**Complement component C6 (CO6) in Salmo salar**

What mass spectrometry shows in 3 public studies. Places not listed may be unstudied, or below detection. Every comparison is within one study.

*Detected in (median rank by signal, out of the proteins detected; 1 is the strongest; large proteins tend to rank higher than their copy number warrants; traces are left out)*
- blood serum  no. 41 of 440 (1 study)
- blood plasma  no. 48 of 370 (1 study)
- pituitary gland  no. 4000 of 9400 (1 study)
- telencephalon  no. 6800 of 9700 (1 study)